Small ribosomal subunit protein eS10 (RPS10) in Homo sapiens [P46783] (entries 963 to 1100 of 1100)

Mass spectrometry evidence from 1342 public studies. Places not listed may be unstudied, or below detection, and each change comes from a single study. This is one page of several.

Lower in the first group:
human induced pluripotent stem cells differentiated into keratinocytes in culture; day 17 of differentiation vs day 0: 1.8x (n=5)
human KOLF2.1J iPSCs differentiated into neurons in culture; day 7 of neuronal differentiation vs undifferentiated iPSCs: 2.2x (n=5)
human KOLF2.1J iPSCs differentiated into neurons in culture; day 10 of neuronal differentiation vs undifferentiated iPSCs: 2.9x (n=5)
human KOLF2.1J iPSCs differentiated into neurons in culture; day 14 of neuronal differentiation vs undifferentiated iPSCs: 3.1x (n=5)
human KOLF2.1J iPSCs differentiated into neurons in culture; day 21 of neuronal differentiation vs undifferentiated iPSCs: 3.3x (n=5)
human KOLF2.1J iPSCs differentiated into neurons in culture; day 28 of neuronal differentiation vs undifferentiated iPSCs: 3x (n=5)
human NGN3-inducible iPSC-derived neurons (NGN3m line) differentiated in culture; day 5 vs day 0 of doxycycline-induced NGN3 differentiation: 1.6x (n=3)
human Ff-I01 iPSCs differentiated into hepatocyte-like cells in 2D culture; day 7 of differentiation vs day 0 iPSCs: 1.5x (n=3)
human Ff-I01 iPSCs differentiated into hepatocyte-like cells in 2D culture; day 11 of differentiation vs day 0 iPSCs: 1.5x (n=3)
human Ff-I01 iPSCs differentiated into hepatocyte-like cells in 2D culture; day 13 of differentiation vs day 0 iPSCs: 1.5x (n=3)
human jejunal enteroids derived from adult stem cells; apical-out suspension culture vs Matrigel culture, both in differentiation medium for 6 days: 2.4x (n=4)
immortalized human KM155C25 skeletal muscle satellite cells; differentiation day 1 (24 h) vs proliferating myoblasts (day -1): 1.3x (n=3)
immortalized human KM155C25 skeletal muscle satellite cells; differentiation day 2 (48 h) vs proliferating myoblasts (day -1): 1.4x (n=3)
immortalized human KM155C25 skeletal muscle satellite cells; differentiation day 3 (72 h) vs proliferating myoblasts (day -1): 1.4x (n=3)
immortalized human KM155C25 skeletal muscle satellite cells; differentiation day 4 (96 h) vs proliferating myoblasts (day -1): 1.4x (n=3)
human LNCaP cells; compound T (48 h) vs DMSO: 1.5x (n=3)
human LUHMES cells differentiated towards neurons in culture; day 15 of differentiation vs day 0, wild type: 2.3x (n=3)
human MCF-7 breast cancer cells FACS-sorted from 3D spheroids; co-culture with neural progenitor cells vs spheroids alone: 1.6x (n=4)
human MCF7 breast cancer cells; fulvestrant (15 days) vs untreated: 2.8x (n=3)
human MDA-MB-231 breast cancer cells; palbociclib (7 days) vs DMSO, in serum-containing medium: 1.9x (n=2)
human MDA-MB-231 breast cancer cells; palbociclib (7 days) vs DMSO, serum-free medium for the last 24 h: 1.4x (n=3)
human iPSC-derived patterned motor neurons; differentiation time point 10 vs time point 1: 2.8x (n=2)
neural progenitor cells differentiated from human induced pluripotent stem cells vs human induced pluripotent stem cells; neural progenitor cells vs pluripotent stem cells: 1.8x (n=6)
iPSC-derived neural stem cells from human donors; 3D neurosphere culture vs 2D monolayer culture: 1.5x (n=5)
formalin-fixed paraffin-embedded pancreas tissue from people; acinar cell carcinoma vs normal: 2.1x (n=9)
formalin-fixed paraffin-embedded pancreas tissue from people; pancreatoblastoma vs normal: 1.6x (n=9)
formalin-fixed paraffin-embedded pancreas tissue from people; pancreatic ductal adenocarcinoma vs normal: 2.9x (n=9)
human PaTu-8902 pancreatic cancer cells; 500 nM brequinar (7 days) vs DMSO: 1.6x (n=3)
human PaTu-8902 pancreatic cancer cells; 5 uM brequinar (7 days) vs DMSO: 2.4x (n=3)
human PaTu-8988T pancreatic cancer cells; 5 uM brequinar (24 h) vs DMSO: 1.4x (n=3)
prostate tissue from men after radical prostatectomy; prostate cancer (all five grades pooled) vs benign prostatic hyperplasia: 1.9x (n=5)
human ReNcell neural stem cells differentiated into neurons; day 3 vs day 0 of neuronal induction, 2D culture: 1.3x (n=2)
human ReNcell neural stem cells differentiated into neurons; day 8 vs day 0 of neuronal induction, 2D culture: 1.8x (n=2)
human ReNcell neural stem cells differentiated into neurons; day 18 vs day 0 of neuronal induction, 2D culture: 1.5x (n=2)
human ReNcell neural stem cells differentiated into neurons; day 8 vs day 0 of neuronal induction, 3D culture: 1.5x (n=2)
human ReNcell neural stem cells differentiated into neurons; day 18 vs day 0 of neuronal induction, 3D culture: 1.7x (n=2)
human RWPE-1 benign prostate epithelial cells; KSFM vs MEM culture medium in RWPE-1 cells: 1.6x (n=3)
human SH-SY5Y neuroblastoma cells; retinoic acid in 10% FBS for 6 days vs undifferentiated: 1.7x (n=3)
human SH-SY5Y neuroblastoma cells; retinoic acid then retinoic acid plus TPA in 3% FBS for 6 days vs undifferentiated: 1.5x (n=3)
human SKOV3 ovarian cancer cells; PIK3R2 siRNA vs nonspecific siRNA: 1.9x (n=3)
sonicate fluid from arthroplasty components removed at revision surgery from people; periprosthetic joint infection vs non-infectious arthroplasty failure: 2.4x (n=24)
patient-derived SU-DIPGXIII diffuse midline glioma cells; FB23-2 (8 µM, 24 h) vs DMSO: 1.8x (n=3)
postoperative abdominal drain fluid from patients after pancreatic surgery; postoperative leakage vs no leakage, day 3 after surgery: 2.1x (n=14)
human SW620 colorectal cancer cells; oxaliplatin vs untreated, both with scramble siRNA: 3x (n=3)
human SW620 colorectal cancer cells; oxaliplatin vs untreated, both with OGT knockdown: 3.4x (n=3)
human U1 promonocytic cells latently infected with HIV-1; DON vs untreated: 1.5x (n=3)
human U1 promonocytic cells latently infected with HIV-1; DON plus prostratin vs untreated: 1.4x (n=3)
chromatin fraction of human U2OS cells; H2O2 (60 min) vs untreated: 1.8x (n=4)
human U937 promonocytic cells; DON vs untreated: 1.3x (n=3)
human U937 promonocytic cells; DON plus prostratin vs untreated: 1.4x (n=3)
tissue-engineered human veins; reconditioning with whole blood vs decellularized: 1.5x (n=15)

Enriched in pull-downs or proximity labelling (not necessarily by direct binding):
co-immunoprecipitations from human A549-ACE2 cells; anti-SND1 pull-down vs IgG, uninfected cells: 2.2x (n=2)
human cerebrospinal fluid peptides in the flow-through of mixed-mode anion exchange glycopeptide enrichment; nanoparticle set A enrichment vs no nanoparticles: quantified only in Nanoparticle A (n=2)
affinity purifications from human cells expressing SARS-CoV-2 Nsp1; Nsp1 pull-down vs control pull-down: 23x (n=3)
GFP pull-downs from chromatin-enriched fractions of human cells; GFP-ELOF1 pull-down vs GFP alone, untreated: 6.1x (n=4)
GFP pull-downs from chromatin-enriched fractions of human cells; GFP-ELOF1 pull-down vs GFP alone, after UV: 10x (n=4)
GFP pull-downs from chromatin-enriched fractions of human cells; mutant GFP-ELOF1 pull-down vs GFP alone, untreated: 14x (n=4)
GFP pull-downs from chromatin-enriched fractions of human cells; mutant GFP-ELOF1 pull-down vs GFP alone, after UV: 17x (n=4)
anti-GFP pull-downs from human cultured cells; GFP-TAF2-IDR pull-down vs control pull-down: 5.8x (n=4)
streptavidin bead pull-downs from lysates of differentiated human KM571 muscle cells; LNA phosphorothioate SSO pull-down vs beads alone: 13x (n=3)
streptavidin bead pull-downs from lysates of differentiated human KM571 muscle cells; 2'MOE phosphorothioate SSO pull-down vs beads alone: 19x (n=3)
streptavidin bead pull-downs from lysates of differentiated human KM571 muscle cells; tcDNA phosphorothioate SSO pull-down vs beads alone: 16x (n=3)
streptavidin bead pull-downs from lysates of differentiated human KM571 muscle cells; tcDNA TSB-C1 pull-down vs beads alone: 22x (n=3)
streptavidin bead pull-downs from lysates of differentiated human KM571 muscle cells; tcDNA TSB-T3 pull-down vs beads alone: 20x (n=3)
neural cells differentiated for 28 days from human induced pluripotent stem cell-derived neuroepithelial stem cells; HNRNPU pull-down vs rabbit IgG control: quantified only in Day 28 HNRNPU IP (n=2)
GFP-Trap pull-downs from the membranous fraction of human Hap1 cells; STG-p62 pull-down vs p62 knockout pull-down: 2.3x (n=3)
anti-GFP pull-downs from human HCT116 cells; RPS3A-GFP pull-down vs untagged control: 5.1x (n=3)
anti-GFP pull-downs from human HEK293 cells expressing ZCCHC4-GFP vs anti-GFP pull-downs from human HEK293 cells expressing GFP; ZCCHC4-GFP pull-down vs GFP alone: 4.4x (n=6)
poly(A) RNA-bound proteins from mitochondria isolated from 4-thiouridine-labelled human HEK293e cells; UV crosslinked vs non-crosslinked: 2.6x (n=6)
StrepTactin pull-downs from human HEK293 Flp-In T-REx cells; wild-type FUBI-eS30-StHA pull-down vs HASt-GFP pull-down: 6.3x (n=3)
StrepTactin pull-downs from human HEK293 Flp-In T-REx cells; G73,74A FUBI-eS30-StHA pull-down vs HASt-GFP pull-down: 5.4x (n=3)
StrepTactin pull-downs from human HEK293 Flp-In T-REx cells; G74V FUBI-eS30-StHA pull-down vs HASt-GFP pull-down: 5.2x (n=3)
anti-FLAG pull-downs from human HEK293 cells stably expressing FLAG-HA-tagged proteins; KAT6A wild-type pull-down vs GFP alone: 3.3x (n=2)
anti-FLAG pull-downs from human HEK293 cells stably expressing FLAG-HA-tagged proteins; KAT6A WH1 KQ-AA mutant pull-down vs GFP alone: 3.1x (n=3)
APEX2 proximity-labelling streptavidin pull-downs from human HEK293 Flp-In T-REx cells; APEX2-ULK1 vs APEX2 alone, both with FIP200 siRNA: 3.5x (n=3)
streptavidin pull-downs of miniTurbo proximity labelling in human Flp-In T-REx 293 cells; RIPK2-miniTurbo pull-down vs GFP-miniTurbo, both DMSO: 2.4x (n=3)
GFP-Trap pull-downs from nuclear-enriched extracts of human HEK293 Flp-In T-REx cells; eGFP-FAN1 pull-down vs parental cells without GFP-FAN1: 10x (n=4)
acyl-biotin exchange streptavidin pull-downs from human HEK293 cells; hydroxylamine-treated (S-palmitoylated protein enrichment) vs no hydroxylamine control: 10x (n=4)
anti-GFP co-IPs from human HEK293T cells expressing eGFP-tagged proteins; wild-type eGFP-FUS co-IP vs FLAG-eGFP control co-IP: 5.7x (n=3)
anti-GFP co-IPs from human HEK293T cells expressing eGFP-tagged proteins; P525L eGFP-FUS co-IP vs FLAG-eGFP control co-IP: 5.6x (n=3)
immunoprecipitates from RIPK2-knockout human HEK293T cells transfected with RIPK2 constructs; anti-FLAG pull-down of 3xFLAG-RIPK2 vs IgG control pull-down: quantified only in RIPK2-FLAG (n=4)
immunoprecipitates from RIPK2-knockout human HEK293T cells transfected with RIPK2 constructs; anti-FLAG pull-down of cytoplasmic (NES) 3xFLAG-RIPK2 vs IgG control pull-down: quantified only in NES RIPK2-FLAG (n=4)
immunoprecipitates from Dicer-knockout HEK293T cells stably expressing FLAG-HA-tagged human DICER; anti-HA DICER IP vs anti-MYC control IP, both mock-infected: 4.9x (n=3, technical repeats)
anti-dsRNA antibody pull-downs from RNase T1-treated human HEK293T cell lysate; K1 anti-dsRNA antibody pull-down vs control, after RNase T1 treatment: 12x (n=4)
anti-HA pull-downs from human HEK293T cells transiently expressing HA-tagged proteins; HA-PRRC2B long pull-down vs HA-mCherry control: 5.4x (n=4)
native mononucleosome chromatin immunoprecipitates from human HEK293T cells; VPS72 antibody IP vs GFP antibody IP: 4.6x (n=2)
anti-EVI1 RIME pull-downs from human HNT34 cells; EVI1 pull-down vs IgG control: 5.7x (n=2)
anti-HA pull-downs from human Huh7.5 hepatoma cells; HA-tagged IGF2BP2 pull-down vs empty-vector control pull-down, mock-infected: 2.4x (n=5)
anti-GFP pull-downs from human iPSC-derived neurons; wild-type FUS-eGFP pull-down vs untargeted control pull-down: 11x (n=3)
anti-GFP pull-downs from human iPSC-derived neurons; P525L FUS-eGFP pull-down vs untargeted control pull-down: 4.9x (n=3)
anti-GFP pull-downs from human MDA-MB-231 breast cancer cells stably expressing GFP or GFP-PRICKLE1; GFP-PRICKLE1 pull-down vs GFP alone: quantified only in GFP-PRICKLE1 (n=2)
StrepTactin pull-downs from in vitro translation reactions in rabbit reticulocyte lysate; TwinStrep-CCT1 pull-down vs mock translation: 4.3x (n=3)
Ni-NTA pull-downs of RAD18-TULIP2 ubiquitin conjugates from human RPE1 TP53-knockout cells; wild-type RAD18-TULIP2 vs DeltaGG RAD18-TULIP2, in BRCA1 knockout cells, after UV: 17x (n=4)
anti-TY-1 pull-downs from human RPE1 hTERT TP53-/- BRCA1-/- cells with dox-inducible BRCA1 constructs; BRCA1 lacking exon 11 pull-down vs empty vector pull-down: quantified only in BRCA1 delta11 (n=3)
anti-GFP nanobody pull-downs from nuclear extracts of human U2OS cells; YFP-PML pull-down vs wild-type control pull-down, both untreated: quantified only in YFP-PML untreated (n=4)
streptavidin pull-downs of APEX-biotinylated proteins from tetracycline-induced human U2OS cells under sodium arsenate stress; G3BP1-APEX vs NES-APEX pull-down, both with DMSO and arsenate stress: 2x (n=3)
streptavidin pull-downs of APEX-biotinylated proteins from tetracycline-induced human U2OS cells under sodium arsenate stress; G3BP1-APEX vs NES-APEX pull-down, both with QUMA-1 and arsenate stress: 2.4x (n=4)
APEX2 proximity-labelling streptavidin pull-downs from human U2OS Flp-In T-REx cells expressing mitochondria-anchored FRB-FIS1; APEX2-ULK1-K46I vs APEX2 alone, both tethered to mitochondria: 4.1x (n=3)

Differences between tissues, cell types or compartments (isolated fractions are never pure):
Homo sapiens A549 cells; late vs early endosomes, infected without amphotericin B: 1.7x lower (n=3)
washed milk fat globules from human breast milk; milk fat globule membrane fraction vs intact milk fat globules: 2.6x lower (n=12)
Homo sapiens CD4+ T cells; nucleus vs cytosol, resting cells: 3x lower (n=3)
Homo sapiens CD4+ T cells; membrane/organelle fraction vs cytosol, resting cells: 2.9x lower (n=3)
conditioned medium of human DiFi colorectal cancer cells; exomeres vs extracellular vesicle pellet, 3D culture: 6x lower (n=3)
conditioned medium of human DiFi colorectal cancer cells; supermeres vs extracellular vesicle pellet, 3D culture: 7.8x lower (n=3)
laser-microdissected epithelial cells from human fallopian tube lesions and high-grade serous carcinoma; FOXJ1-positive vs FOXJ1-negative epithelium: 1.5x lower (n=25)
laser-capture microdissected formalin-fixed lung tissue from humans; fibroblastic foci vs IPF alveoli: 2.1x higher (n=12)
Homo sapiens; fibroblasts vs iPSCs: 1.3x lower (n=3)
Homo sapiens; foreskin fibroblasts vs H9 embryonic stem cells: 1.4x lower (n=3)
Homo sapiens foreskin fibroblasts; nuclear vs cytoplasmic fraction, mock-infected: 2.3x lower (n=3)
Homo sapiens hCMEC/D3 cells; plasma membrane vs crude membrane in hCMEC/D3 cells: 1.7x lower (n=3)
Homo sapiens HEK293F cells; nuclear fraction vs cytoplasmic fraction: 1.9x lower (n=4)
human neural stem cells; nucleus vs whole cell input: 1.6x lower (n=4)
human neural stem cells; nucleus vs cytosol: 1.7x lower (n=4)
Homo sapiens; islets vs exocrine tissue, non-pregnant: 2.3x lower (n=6)
Homo sapiens; PC3 vs 22RV1 cells, both vehicle controls in full medium: 1.6x lower (n=2)
Homo sapiens; skull vs pelvis: 1.5x lower (n=15)
human SW480 colorectal cancer cells; small extracellular vesicles vs cell lysate: 20x lower (n=3)
human SW480 colorectal cancer cells; large extracellular vesicles vs cell lysate: 13x lower (n=3)
human SW480 colorectal cancer cells; small membrane-bound remnants vs cell lysate: 8x lower (n=3)
human SW620 colorectal cancer cells; large extracellular vesicles vs cell lysate: 13x lower (n=3)
human SW620 colorectal cancer cells; small membrane-bound remnants vs cell lysate: 4.2x lower (n=3)
laser-microdissected formalin-fixed post-mortem human brain tissue; white matter vs cortex in control brain: 1.9x lower (n=3)

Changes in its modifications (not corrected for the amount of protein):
K107 ubiquitination (diGly remnant on lysine) (P46783): human SH-SY5Y cells; CCNF knockout vs wild type: 2x lower (n=4)
K139 ubiquitination (diGly remnant on lysine) (P46783): human SH-SY5Y cells; CCNF knockout vs wild type: 1.9x lower (n=4)
S130 phosphorylation (P46783): human BL-2 Burkitt lymphoma cells; 30 min anti-IgM stimulation vs unstimulated, both with DMSO solvent: 1.3x lower (n=2)
S146 phosphorylation (P46783): human Jurkat T cells; activation for 18 h vs unstimulated: 1.7x lower (n=3)
S146 phosphorylation (P46783): human OVCAR5 ovarian cancer cells; cisplatin for 24 h vs untreated, V5 control cells: 2.5x lower (n=4)
S146 phosphorylation (P46783): human OVCAR5 ovarian cancer cells; cisplatin for 24 h vs untreated, V5-CT45 cells: 3.1x lower (n=4)
S146 phosphorylation (P46783): human PANC-1 pancreatic carcinoma cells; vvDD-IL2 vaccinia virus infection vs mock: 2.1x higher (n=4)
S146 phosphorylation (P46783): human U2OS cells; thapsigargin (1 h) vs DMSO control: 3.7x lower (n=4)
S146 phosphorylation (P46783): human U2OS cells; thapsigargin with PERK inhibitor (2 h) vs thapsigargin alone (1 h): 4.8x higher (n=4)
T118 phosphorylation (P46783): human PANC-1 pancreatic carcinoma cells; vvDD-IL2 vaccinia virus infection vs mock: 1.9x higher (n=4)
T126 phosphorylation (P46783): human BL-2 Burkitt lymphoma cells; 30 min anti-IgM stimulation vs unstimulated, both with DMSO solvent: 1.8x higher (n=2)
T126 phosphorylation (P46783): human PANC-1 pancreatic carcinoma cells; vvDD-IL2 vaccinia virus infection vs mock: 2.2x higher (n=4)
Y12 phosphorylation (P46783): human H1975 lung adenocarcinoma cells; osimertinib-resistant AZR4 vs sensitive parental, both DMSO-treated: 2.1x higher (n=3)
Y12 tyrosine phosphorylation (P46783): human HBL1 B-cell lymphoma cells; CSK inhibitor (15 min) vs DMSO: 1.7x lower (n=3)
Y12 phosphorylation (P46783): human pancreatic tissue; pancreatic tumor vs non-tumor tissue: 2.7x lower (n=15)
Y127 phosphorylation (P46783): human BL-2 Burkitt lymphoma cells; 30 min anti-IgM stimulation vs unstimulated, both with DMSO solvent: 2.5x higher (n=2)